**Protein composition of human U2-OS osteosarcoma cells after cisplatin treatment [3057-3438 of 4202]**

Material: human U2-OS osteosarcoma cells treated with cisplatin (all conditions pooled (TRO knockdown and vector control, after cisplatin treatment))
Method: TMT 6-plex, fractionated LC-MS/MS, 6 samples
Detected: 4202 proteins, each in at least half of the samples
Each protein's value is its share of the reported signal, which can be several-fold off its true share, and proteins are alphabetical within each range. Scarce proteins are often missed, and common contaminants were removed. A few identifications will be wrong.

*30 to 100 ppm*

| gene | protein id | name |
| --- | --- | --- |
| AASDHPPT | Q9NRN7 | L-aminoadipate-semialdehyde dehydrogenase-phosphopantetheinyl transferase |
| ABHD11 | Q8NFV4 | sn-1-specific diacylglycerol lipase ABHD11 |
| ABHD16A | O95870 | Phosphatidylserine lipase ABHD16A |
| ABR | Q12979 | Active breakpoint cluster region-related protein |
| ACAD10 | Q6JQN1 | Acyl-CoA dehydrogenase family member 10 |
| ACSF3 | Q4G176 | Malonate--CoA ligase ACSF3, mitochondrial |
| ADGRG1 | Q9Y653 | Adhesion G-protein coupled receptor G1 |
| AFF4 | Q9UHB7 | AF4/FMR2 family member 4 |
| AGL | P35573 | Glycogen debranching enzyme |
| AGPAT4 | Q9NRZ5 | 1-acyl-sn-glycerol-3-phosphate acyltransferase delta |
| AKAP12 | Q02952 | A-kinase anchor protein 12 |
| AKAP8L | Q9ULX6 | A-kinase anchor protein 8-like |
| AKT2 | P31751 | RAC-beta serine/threonine-protein kinase |
| ALG13 | Q9NP73 | UDP-N-acetylglucosamine transferase subunit ALG13 |
| ALKBH7 | Q9BT30 | Alpha-ketoglutarate-dependent dioxygenase alkB homolog 7, mitochondrial |
| AMPD2 | Q01433 | AMP deaminase 2 |
| ANAPC1 | Q9H1A4 | Anaphase-promoting complex subunit 1 |
| ANKRD28 | O15084 | Serine/threonine-protein phosphatase 6 regulatory ankyrin repeat subunit A |
| AP1S2 | P56377 | AP-1 complex subunit sigma-2 |
| AP3M1 | Q9Y2T2 | AP-3 complex subunit mu-1 |
| APOBEC3B | Q9UH17 | DNA dC->dU-editing enzyme APOBEC-3B |
| APOO | Q9BUR5 | MICOS complex subunit MIC26 |
| ARF5 | P84085 | ADP-ribosylation factor 5 |
| ARFGEF1 | Q9Y6D6 | Brefeldin A-inhibited guanine nucleotide-exchange protein 1 |
| ARFIP1 | P53367 | Arfaptin-1 |
| ARL2 | P36404 | ADP-ribosylation factor-like protein 2 |
| ARL8B | Q9NVJ2 | ADP-ribosylation factor-like protein 8B |
| ARMCX2 | Q7L311 | Armadillo repeat-containing X-linked protein 2 |
| ARPC5L | Q9BPX5 | Actin-related protein 2/3 complex subunit 5-like protein |
| ARSA | P15289 | Arylsulfatase A |
| ASCC1 | Q8N9N2 | Activating signal cointegrator 1 complex subunit 1 |
| ASH2L | Q9UBL3 | Set1/Ash2 histone methyltransferase complex subunit ASH2 |
| ASL | P04424 | Argininosuccinate lyase |
| ASMTL | O95671 | Probable bifunctional dTTP/UTP pyrophosphatase/methyltransferase protein |
| ATAD1 | Q8NBU5 | Outer mitochondrial transmembrane helix translocase |
| ATG7 | O95352 | Ubiquitin-like modifier-activating enzyme ATG7 |
| ATP5MG | O75964 | ATP synthase F(0) complex subunit g, mitochondrial |
| ATP5PF | P18859 | ATP synthase peripheral stalk subunit F6, mitochondrial |
| ATP6V1F | Q16864 | V-type proton ATPase subunit F |
| ATP9A | O75110 | Probable phospholipid-transporting ATPase IIA |
| ATXN2 | Q99700 | Ataxin-2 |
| ATXN2L | Q8WWM7 | Ataxin-2-like protein |
| BAG6 | P46379 | Large proline-rich protein BAG6 |
| BAP1 | Q92560 | Ubiquitin carboxyl-terminal hydrolase BAP1 |
| BBX | Q8WY36 | HMG box transcription factor BBX |
| BMI1 | P35226 | Polycomb complex protein BMI-1 |
| BOLA2 | Q9H3K6 | BolA-like protein 2 |
| BRD7 | Q9NPI1 | Bromodomain-containing protein 7 |
| BUB1B | O60566 | Mitotic checkpoint serine/threonine-protein kinase BUB1 beta |
| C1GALT1 | Q9NS00 | Glycoprotein-N-acetylgalactosamine 3-beta-galactosyltransferase 1 |
| C3orf38 | Q5JPI3 | Uncharacterized protein C3orf38 |
| CADM3 | Q8N126 | Cell adhesion molecule 3 |
| CAPZA2 | P47755 | F-actin-capping protein subunit alpha-2 |
| CAVIN2 | O95810 | Caveolae-associated protein 2 |
| CBX2 | Q14781 | Chromobox protein homolog 2 |
| CBX6 | O95503 | Chromobox protein homolog 6 |
| CCDC134 | Q9H6E4 | Coiled-coil domain-containing protein 134 |
| CCNK | O75909 | Cyclin-K |
| CCNYL1 | Q8N7R7 | Cyclin-Y-like protein 1 |
| CDCA2 | Q69YH5 | Cell division cycle-associated protein 2 |
| CDK8 | P49336 | Cyclin-dependent kinase 8 |
| CDK9 | P50750 | Cyclin-dependent kinase 9 |
| CDYL | Q9Y232 | Chromodomain Y-like protein |
| CFAP20 | Q9Y6A4 | Cilia- and flagella-associated protein 20 |
| CGN | Q9P2M7 | Cingulin |
| CHD7 | Q9P2D1 | Chromodomain-helicase-DNA-binding protein 7 |
| CHMP2B | Q9UQN3 | Charged multivesicular body protein 2b |
| CHSY1 | Q86X52 | Chondroitin sulfate synthase 1 |
| CLCN3 | P51790 | H(+)/Cl(-) exchange transporter 3 |
| CLK2 | P49760 | Dual specificity protein kinase CLK2 |
| CNBP | P62633 | CCHC-type zinc finger nucleic acid binding protein |
| COMMD3 | Q9UBI1 | COMM domain-containing protein 3 |
| COMMD8 | Q9NX08 | COMM domain-containing protein 8 |
| COPS6 | Q7L5N1 | COP9 signalosome complex subunit 6 |
| COQ3 | Q9NZJ6 | Ubiquinone biosynthesis O-methyltransferase, mitochondrial |
| COQ8A | Q8NI60 | Atypical kinase COQ8A, mitochondrial |
| CORO7 | P57737 | Coronin-7 |
| CRELD1 | Q96HD1 | Protein disulfide isomerase CRELD1 |
| CRMP1 | Q14194 | Dihydropyrimidinase-related protein 1 |
| CWF19L1 | Q69YN2 | CWF19-like protein 1 |
| DDX39A | O00148 | ATP-dependent RNA helicase DDX39A |
| DERL2 | Q9GZP9 | Derlin-2 |
| DHX35 | Q9H5Z1 | Probable ATP-dependent RNA helicase DHX35 |
| DHX37 | Q8IY37 | Probable ATP-dependent RNA helicase DHX37 |
| DHX38 | Q92620 | Pre-mRNA-splicing factor ATP-dependent RNA helicase PRP16 |
| DIP2B | Q9P265 | Disco-interacting protein 2 homolog B |
| DNAJB12 | Q9NXW2 | DnaJ homolog subfamily B member 12 |
| DNAJB2 | P25686 | DnaJ homolog subfamily B member 2 |
| DNPEP | Q9ULA0 | Aspartyl aminopeptidase |
| DPYSL4 | O14531 | Dihydropyrimidinase-related protein 4 |
| DSG2 | Q14126 | Desmoglein-2 |
| DUSP11 | O75319 | RNA/RNP complex-1-interacting phosphatase |
| DUSP12 | Q9UNI6 | Dual specificity protein phosphatase 12 |
| DYSF | O75923 | Dysferlin |
| ECSIT | Q9BQ95 | Evolutionarily conserved signaling intermediate in Toll pathway, mitochondrial |
| EHD2 | Q9NZN4 | EH domain-containing protein 2 |
| EHD4 | Q9H223 | EH domain-containing protein 4 |
| EHMT2 | Q96KQ7 | Histone-lysine N-methyltransferase EHMT2 |
| EIF3M | Q7L2H7 | Eukaryotic translation initiation factor 3 subunit M |
| EIF4E | P06730 | Eukaryotic translation initiation factor 4E |
| EIF4H | Q15056 | Eukaryotic translation initiation factor 4H |
| ELP1 | O95163 | Elongator complex protein 1 |
| ELP3 | Q9H9T3 | Elongator complex protein 3 |
| EMC4 | Q5J8M3 | ER membrane protein complex subunit 4 |
| ENO3 | P13929 | Beta-enolase |
| EPB41L1 | Q9H4G0 | Band 4.1-like protein 1 |
| EPS15 | P42566 | Epidermal growth factor receptor substrate 15 |
| ERGIC2 | Q96RQ1 | Endoplasmic reticulum-Golgi intermediate compartment protein 2 |
| EXOC2 | Q96KP1 | Exocyst complex component 2 |
| EXOC6B | Q9Y2D4 | Exocyst complex component 6B |
| EZH2 | Q15910 | Histone-lysine N-methyltransferase EZH2 |
| FADS3 | Q9Y5Q0 | Fatty acid desaturase 3 |
| FAM177A1 | Q8N128 | Protein FAM177A1 |
| FAM234A | Q9H0X4 | Protein FAM234A |
| FAM98B | Q52LJ0 | Protein FAM98B |
| FARP1 | Q9Y4F1 | FERM, ARHGEF and pleckstrin domain-containing protein 1 |
| FARSA | Q9Y285 | Phenylalanine--tRNA ligase alpha subunit |
| FASTKD5 | Q7L8L6 | FAST kinase domain-containing protein 5, mitochondrial |
| FAT1 | Q14517 | Protocadherin Fat 1 |
| FBXW11 | Q9UKB1 | F-box/WD repeat-containing protein 11 |
| FIS1 | Q9Y3D6 | Mitochondrial fission 1 protein |
| FITM2 | Q8N6M3 | Acyl-coenzyme A diphosphatase FITM2 |
| FKBP14 | Q9NWM8 | Peptidyl-prolyl cis-trans isomerase FKBP14 |
| FNBP1L | Q5T0N5 | Formin-binding protein 1-like |
| GABPA | Q06546 | GA-binding protein alpha chain |
| GALE | Q14376 | UDP-glucose 4-epimerase |
| GATAD2A | Q86YP4 | Transcriptional repressor p66-alpha |
| GCC2 | Q8IWJ2 | GRIP and coiled-coil domain-containing protein 2 |
| GDAP1 | Q8TB36 | Ganglioside-induced differentiation-associated protein 1 |
| GHDC | Q8N2G8 | GH3 domain-containing protein |
| GHITM | Q9H3K2 | Growth hormone-inducible transmembrane protein |
| GID8 | Q9NWU2 | Glucose-induced degradation protein 8 homolog |
| GINS4 | Q9BRT9 | DNA replication complex GINS protein SLD5 |
| GLE1 | Q53GS7 | mRNA export factor GLE1 |
| GLIPR2 | Q9H4G4 | Golgi-associated plant pathogenesis-related protein 1 |
| GMPPA | Q96IJ6 | Mannose-1-phosphate guanylyltransferase regulatory subunit alpha |
| GOLPH3 | Q9H4A6 | Golgi phosphoprotein 3 |
| GPAT3 | Q53EU6 | Glycerol-3-phosphate acyltransferase 3 |
| GPATCH1 | Q9BRR8 | G patch domain-containing protein 1 |
| GPATCH4 | Q5T3I0 | G patch domain-containing protein 4 |
| GRB2 | P62993 | Growth factor receptor-bound protein 2 |
| HINT1 | P49773 | Adenosine 5'-monophosphoramidase HINT1 |
| HINT2 | Q9BX68 | Adenosine 5'-monophosphoramidase HINT2 |
| HMG20A | Q9NP66 | High mobility group protein 20A |
| HSPBP1 | Q9NZL4 | Hsp70-binding protein 1 |
| HYPK | Q9NX55 | Huntingtin-interacting protein K |
| IBA57 | Q5T440 | Iron-sulfur cluster assembly factor IBA57, mitochondrial |
| IL17RA | Q96F46 | Interleukin-17 receptor A |
| IMUP | Q9GZP8 | Immortalization up-regulated protein |
| INF2 | Q27J81 | Inverted formin-2 |
| INTS2 | Q9H0H0 | Integrator complex subunit 2 |
| ITM2C | Q9NQX7 | Integral membrane protein 2C |
| JUNB | P17275 | Transcription factor JunB |
| KANK2 | Q63ZY3 | KN motif and ankyrin repeat domain-containing protein 2 |
| KCTD14 | Q9BQ13 | BTB/POZ domain-containing protein KCTD14 |
| KIF18A | Q8NI77 | Kinesin-like protein KIF18A |
| KIRREL1 | Q96J84 | Kin of IRRE-like protein 1 |
| KNSTRN | Q9Y448 | Small kinetochore-associated protein |
| KRIT1 | O00522 | Krev interaction trapped protein 1 |
| KYAT3 | Q6YP21 | Kynurenine--oxoglutarate transaminase 3 |
| LAMTOR1 | Q6IAA8 | Ragulator complex protein LAMTOR1 |
| LANCL1 | O43813 | Glutathione S-transferase LANCL1 |
| LGALS3 | P17931 | Galectin-3 |
| LIG1 | P18858 | DNA ligase 1 |
| LRRFIP2 | Q9Y608 | Leucine-rich repeat flightless-interacting protein 2 |
| MAD2L1 | Q13257 | Mitotic spindle assembly checkpoint protein MAD2A |
| MAP4K3 | Q8IVH8 | Mitogen-activated protein kinase kinase kinase kinase 3 |
| MAPK14 | Q16539 | Mitogen-activated protein kinase 14 |
| MAPRE2 | Q15555 | Microtubule-associated protein RP/EB family member 2 |
| MBTPS1 | Q14703 | Membrane-bound transcription factor site-1 protease |
| MCEE | Q96PE7 | Methylmalonyl-CoA epimerase, mitochondrial |
| MED16 | Q9Y2X0 | Mediator of RNA polymerase II transcription subunit 16 |
| MELK | Q14680 | Maternal embryonic leucine zipper kinase |
| MEN1 | O00255 | Menin |
| MGME1 | Q9BQP7 | Mitochondrial genome maintenance exonuclease 1 |
| MGST1 | P10620 | Microsomal glutathione S-transferase 1 |
| MICAL2 | O94851 | [F-actin]-monooxygenase MICAL2 |
| MISP | Q8IVT2 | Mitotic interactor and substrate of PLK1 |
| MLYCD | O95822 | Malonyl-CoA decarboxylase, mitochondrial |
| MPV17L2 | Q567V2 | Mpv17-like protein 2 |
| MRM3 | Q9HC36 | rRNA methyltransferase 3, mitochondrial |
| MRPL34 | Q9BQ48 | Large ribosomal subunit protein bL34m |
| MRPL4 | Q9BYD3 | Large ribosomal subunit protein uL4m |
| MRPL48 | Q96GC5 | Large ribosomal subunit protein mL48 |
| MRPL57 | Q9BQC6 | Large ribosomal subunit protein mL63 |
| MRPS10 | P82664 | Small ribosomal subunit protein uS10m |
| MRPS14 | O60783 | Small ribosomal subunit protein uS14m |
| MRPS24 | Q96EL2 | Small ribosomal subunit protein uS3m |
| MRPS28 | Q9Y2Q9 | Small ribosomal subunit protein bS1m |
| MRPS33 | Q9Y291 | Small ribosomal subunit protein mS33 |
| MRPS35 | P82673 | Small ribosomal subunit protein mS35 |
| MSMO1 | Q15800 | Methylsterol monooxygenase 1 |
| MT-ND4 | P03905 | NADH-ubiquinone oxidoreductase chain 4 |
| MT1X | P80297 | Metallothionein-1X |
| MTMR2 | Q13614 | Phosphatidylinositol-3,5-bisphosphate 3-phosphatase MTMR2 |
| MTMR3 | Q13615 | Phosphatidylinositol-3,5-bisphosphate 3-phosphatase MTMR3 |
| MYH14 | Q7Z406 | Myosin-14 |
| MYL6B | P14649 | Myosin light chain 6B |
| MYO18A | Q92614 | Unconventional myosin-XVIIIa |
| NAA35 | Q5VZE5 | N-alpha-acetyltransferase 35, NatC auxiliary subunit |
| NAALAD2 | Q9Y3Q0 | N-acetylated-alpha-linked acidic dipeptidase 2 |
| NAGK | Q9UJ70 | N-acetyl-D-glucosamine kinase |
| NCBP2 | P52298 | Nuclear cap-binding protein subunit 2 |
| NCS1 | P62166 | Neuronal calcium sensor 1 |
| NDUFA12 | Q9UI09 | NADH dehydrogenase [ubiquinone] 1 alpha subcomplex subunit 12 |
| NDUFA5 | Q16718 | NADH dehydrogenase [ubiquinone] 1 alpha subcomplex subunit 5 |
| NDUFB11 | Q9NX14 | NADH dehydrogenase [ubiquinone] 1 beta subcomplex subunit 11, mitochondrial |
| NECAP2 | Q9NVZ3 | Adaptin ear-binding coat-associated protein 2 |
| NFKB2 | Q00653 | Nuclear factor NF-kappa-B p100 subunit |
| NFRKB | Q6P4R8 | Nuclear factor related to kappa-B-binding protein |
| NIBAN2 | Q96TA1 | Protein Niban 2 |
| NKTR | P30414 | NK-tumor recognition protein |
| NOA1 | Q8NC60 | Nitric oxide-associated protein 1 |
| NRAS | P01111 | GTPase NRas |
| NT5DC3 | Q86UY8 | 5'-nucleotidase domain-containing protein 3 |
| NUCKS1 | Q9H1E3 | Nuclear ubiquitous casein and cyclin-dependent kinase substrate 1 |
| NUMB | P49757 | Protein numb homolog |
| NUP43 | Q8NFH3 | Nucleoporin Nup43 |
| NVL | O15381 | Nuclear valosin-containing protein-like |
| ODF2 | Q5BJF6 | Outer dense fiber protein 2 |
| ORC5 | O43913 | Origin recognition complex subunit 5 |
| OSBPL9 | Q96SU4 | Oxysterol-binding protein-related protein 9 |
| OTUD6B | Q8N6M0 | Deubiquitinase OTUD6B |
| OXSM | Q9NWU1 | 3-oxoacyl-[acyl-carrier-protein] synthase, mitochondrial |
| PAF1 | Q8N7H5 | RNA polymerase II-associated factor 1 homolog |
| PAGE2 | Q7Z2X7 | P antigen family member 2 |
| PAIP1 | Q9H074 | Polyadenylate-binding protein-interacting protein 1 |
| PAPSS2 | O95340 | Bifunctional 3'-phosphoadenosine 5'-phosphosulfate synthase 2 |
| PARP4 | Q9UKK3 | Protein mono-ADP-ribosyltransferase PARP4 |
| PDK2 | Q15119 | [Pyruvate dehydrogenase (acetyl-transferring)] kinase isozyme 2, mitochondrial |
| PDXK | O00764 | Pyridoxal kinase |
| PEF1 | Q9UBV8 | Peflin |
| PELO | Q9BRX2 | Protein pelota homolog |
| PEX16 | Q9Y5Y5 | Peroxisomal membrane protein PEX16 |
| PFDN2 | Q9UHV9 | Prefoldin subunit 2 |
| PFKP | Q01813 | ATP-dependent 6-phosphofructokinase, platelet type |
| PHF3 | Q92576 | PHD finger protein 3 |
| PI4KA | P42356 | Phosphatidylinositol 4-kinase alpha |
| PMVK | Q15126 | Phosphomevalonate kinase |
| POGLUT3 | Q7Z4H8 | Protein O-glucosyltransferase 3 |
| POLB | P06746 | DNA polymerase beta |
| POLR1D | P0DPB6 | DNA-directed RNA polymerases I and III subunit RPAC2 |
| POLR1F | Q3B726 | DNA-directed RNA polymerase I subunit RPA43 |
| POLR2G | P62487 | DNA-directed RNA polymerase II subunit RPB7 |
| POLRMT | O00411 | DNA-directed RNA polymerase, mitochondrial |
| POMGNT2 | Q8NAT1 | Protein O-linked-mannose beta-1,4-N-acetylglucosaminyltransferase 2 |
| POMK | Q9H5K3 | Protein O-mannose kinase |
| POP1 | Q99575 | Ribonucleases P/MRP protein subunit POP1 |
| PPIL4 | Q8WUA2 | Peptidyl-prolyl cis-trans isomerase-like 4 |
| PPM1B | O75688 | Protein phosphatase 1B |
| PPOX | P50336 | Protoporphyrinogen oxidase |
| PPP6C | O00743 | Serine/threonine-protein phosphatase 6 catalytic subunit |
| PRCP | P42785 | Lysosomal Pro-X carboxypeptidase |
| PREP | P48147 | Prolyl endopeptidase |
| PRKACA | P17612 | cAMP-dependent protein kinase catalytic subunit alpha |
| PRPSAP1 | Q14558 | Phosphoribosyl pyrophosphate synthase-associated protein 1 |
| PSMB3 | P49720 | Proteasome subunit beta type-3 |
| PSMB4 | P28070 | Proteasome subunit beta type-4 |
| PSMD10 | O75832 | 26S proteasome non-ATPase regulatory subunit 10 |
| PSMD9 | O00233 | 26S proteasome non-ATPase regulatory subunit 9 |
| PTPN9 | P43378 | Tyrosine-protein phosphatase non-receptor type 9 |
| PTPRG | P23470 | Receptor-type tyrosine-protein phosphatase gamma |
| PTRHD1 | Q6GMV3 | Putative peptidyl-tRNA hydrolase PTRHD1 |
| PXMP2 | Q9NR77 | Peroxisomal membrane protein 2 |
| QSOX1 | O00391 | Sulfhydryl oxidase 1 |
| RAB11FIP1 | Q6WKZ4 | Rab11 family-interacting protein 1 |
| RAB11FIP5 | Q9BXF6 | Rab11 family-interacting protein 5 |
| RAB6B | Q9NRW1 | Ras-related protein Rab-6B |
| RABL3 | Q5HYI8 | Rab-like protein 3 |
| RABL6 | Q3YEC7 | Rab-like protein 6 |
| RAP1GDS1 | P52306 | Rap1 GTPase-GDP dissociation stimulator 1 |
| RASA4B | C9J798 | Ras GTPase-activating protein 4B |
| RBBP7 | Q16576 | Histone-binding protein RBBP7 |
| RBPJ | Q06330 | Recombining binding protein suppressor of hairless |
| RCOR3 | Q9P2K3 | REST corepressor 3 |
| RDH13 | Q8NBN7 | Retinol dehydrogenase 13 |
| RHBDD2 | Q6NTF9 | Rhomboid domain-containing protein 2 |
| RHOC | P08134 | Rho-related GTP-binding protein RhoC |
| RING1 | Q06587 | E3 ubiquitin-protein ligase RING1 |
| RNPEP | Q9H4A4 | Aminopeptidase B |
| ROBO1 | Q9Y6N7 | Roundabout homolog 1 |
| RPF1 | Q9H9Y2 | Ribosome production factor 1 |
| RPL22L1 | Q6P5R6 | Ribosomal protein eL22-like |
| RPP30 | P78346 | Ribonuclease P protein subunit p30 |
| RPRD1B | Q9NQG5 | Regulation of nuclear pre-mRNA domain-containing protein 1B |
| RPS6KA2 | Q15349 | Ribosomal protein S6 kinase alpha-2 |
| RSBN1 | Q5VWQ0 | Lysine-specific demethylase 9 |
| RSU1 | Q15404 | Ras suppressor protein 1 |
| SAMD1 | Q6SPF0 | Sterile alpha motif domain-containing protein 1 |
| SC5D | O75845 | Lathosterol oxidase |
| SCAMP2 | O15127 | Secretory carrier-associated membrane protein 2 |
| SCCPDH | Q8NBX0 | Saccharopine dehydrogenase-like oxidoreductase |
| SCRN1 | Q12765 | Secernin-1 |
| SEC61A2 | Q9H9S3 | Protein transport protein Sec61 subunit alpha isoform 2 |
| SEC61B | P60468 | Protein transport protein Sec61 subunit beta |
| SEL1L3 | Q68CR1 | Protein sel-1 homolog 3 |
| SELENOS | Q9BQE4 | Selenoprotein S |
| SELENOT | P62341 | Thioredoxin reductase-like selenoprotein T |
| SERPINB6 | P35237 | Serpin B6 |
| SETD3 | Q86TU7 | Actin-histidine N-methyltransferase |
| SF3B4 | Q15427 | Splicing factor 3B subunit 4 |
| SFT2D2 | O95562 | Vesicle transport protein SFT2B |
| SH3GLB2 | Q9NR46 | Endophilin-B2 |
| SH3PXD2A | Q5TCZ1 | SH3 and PX domain-containing protein 2A |
| SHOC2 | Q9UQ13 | Leucine-rich repeat protein SHOC-2 |
| SLC25A16 | P16260 | Solute carrier family 25 member 16 |
| SLC27A1 | Q6PCB7 | Long-chain fatty acid transport protein 1 |
| SLC35F2 | Q8IXU6 | Solute carrier family 35 member F2 |
| SLC39A10 | Q9ULF5 | Zinc transporter ZIP10 |
| SLC39A7 | Q92504 | Zinc transporter SLC39A7 |
| SLX9 | Q9NSI2 | Ribosome biogenesis protein SLX9 homolog |
| SMG1 | Q96Q15 | Serine/threonine-protein kinase SMG1 |
| SMG5 | Q9UPR3 | Nonsense-mediated mRNA decay factor SMG5 |
| SNX8 | Q9Y5X2 | Sorting nexin-8 |
| SP100 | P23497 | Nuclear autoantigen Sp-100 |
| SPATS2 | Q86XZ4 | Spermatogenesis-associated serine-rich protein 2 |
| SPC24 | Q8NBT2 | Kinetochore protein Spc24 |
| SQSTM1 | Q13501 | Sequestosome-1 |
| STRIP1 | Q5VSL9 | Striatin-interacting protein 1 |
| SUZ12 | Q15022 | Polycomb protein SUZ12 |
| SVIP | Q8NHG7 | Small VCP/p97-interacting protein |
| TAF6 | P49848 | Transcription initiation factor TFIID subunit 6 |
| TARBP2 | Q15633 | RISC-loading complex subunit TARBP2 |
| TATDN1 | Q6P1N9 | Deoxyribonuclease TATDN1 |
| TBCA | O75347 | Tubulin-specific chaperone A |
| TBCB | Q99426 | Tubulin-folding cofactor B |
| TBCD | Q9BTW9 | Tubulin-specific chaperone D |
| TCF25 | Q9BQ70 | Ribosome quality control complex subunit TCF25 |
| TDP2 | O95551 | Tyrosyl-DNA phosphodiesterase 2 |
| TELO2 | Q9Y4R8 | Telomere length regulation protein TEL2 homolog |
| TGFB2 | P61812 | Transforming growth factor beta-2 proprotein |
| THADA | Q6YHU6 | tRNA (32-2'-O)-methyltransferase regulator THADA |
| THNSL1 | Q8IYQ7 | Threonine synthase-like 1 |
| TIA1 | P31483 | Cytotoxic granule associated RNA binding protein TIA1 |
| TIMM13 | Q9Y5L4 | Mitochondrial import inner membrane translocase subunit Tim13 |
| TIMMDC1 | Q9NPL8 | Complex I assembly factor TIMMDC1, mitochondrial |
| TMCC1 | O94876 | Transmembrane and coiled-coil domains protein 1 |
| TMED3 | Q9Y3Q3 | Transmembrane emp24 domain-containing protein 3 |
| TMEM131 | Q92545 | Transmembrane protein 131 |
| TMEM165 | Q9HC07 | Putative divalent cation/proton antiporter TMEM165 |
| TMEM30A | Q9NV96 | Cell cycle control protein 50A |
| TMEM97 | Q5BJF2 | Sigma intracellular receptor 2 |
| TMLHE | Q9NVH6 | Trimethyllysine dioxygenase, mitochondrial |
| TOE1 | Q96GM8 | Target of EGR1 protein 1 |
| TOP1MT | Q969P6 | DNA topoisomerase I, mitochondrial |
| TP53RK | Q96S44 | EKC/KEOPS complex subunit TP53RK |
| TPP1 | O14773 | Tripeptidyl-peptidase 1 |
| TRAPPC5 | Q8IUR0 | Trafficking protein particle complex subunit 5 |
| TRIM24 | O15164 | Transcription intermediary factor 1-alpha |
| TRIM26 | Q12899 | Tripartite motif-containing protein 26 |
| TRMT2A | Q8IZ69 | tRNA (uracil-5-)-methyltransferase homolog A |
| TSPO | P30536 | Translocator protein |
| TTC4 | O95801 | Tetratricopeptide repeat protein 4 |
| TUBB2A | Q13885 | Tubulin beta-2A chain |
| TXN2 | Q99757 | Thioredoxin, mitochondrial |
| UBFD1 | O14562 | Ubiquitin domain-containing protein UBFD1 |
| UBLCP1 | Q8WVY7 | Ubiquitin-like domain-containing CTD phosphatase 1 |
| UBQLN2 | Q9UHD9 | Ubiquilin-2 |
| UGDH | O60701 | UDP-glucose 6-dehydrogenase |
| UPF3B | Q9BZI7 | Regulator of nonsense transcripts 3B |
| UQCC1 | Q9NVA1 | Ubiquinol-cytochrome c reductase complex assembly factor 1 |
| USP15 | Q9Y4E8 | Ubiquitin carboxyl-terminal hydrolase 15 |
| USP19 | O94966 | Ubiquitin carboxyl-terminal hydrolase 19 |
| USP24 | Q9UPU5 | Ubiquitin carboxyl-terminal hydrolase 24 |
| USP3 | Q9Y6I4 | Ubiquitin carboxyl-terminal hydrolase 3 |
| UTP3 | Q9NQZ2 | Something about silencing protein 10 |
| VASP | P50552 | Vasodilator-stimulated phosphoprotein |
| VPS16 | Q9H269 | Vacuolar protein sorting-associated protein 16 homolog |
| VPS33A | Q96AX1 | Vacuolar protein sorting-associated protein 33A |
| VPS4A | Q9UN37 | Vacuolar protein sorting-associated protein 4A |
| VPS53 | Q5VIR6 | Vacuolar protein sorting-associated protein 53 homolog |
| VTI1A | Q96AJ9 | Vesicle transport through interaction with t-SNAREs homolog 1A |
| WDHD1 | O75717 | WD repeat and HMG-box DNA-binding protein 1 |
| WDR45B | Q5MNZ6 | WD repeat domain phosphoinositide-interacting protein 3 |
| WDR5 | P61964 | WD repeat-containing protein 5 |
| XPNPEP3 | Q9NQH7 | Xaa-Pro aminopeptidase 3 |
| YIF1B | Q5BJH7 | Protein YIF1B |
| YTHDF3 | Q7Z739 | YTH domain-containing family protein 3 |
| ZDHHC17 | Q8IUH5 | Palmitoyltransferase ZDHHC17 |
| ZMAT2 | Q96NC0 | Zinc finger matrin-type protein 2 |
| ZNF512 | Q96ME7 | Zinc finger protein 512 |
| ZYX | Q15942 | Zyxin |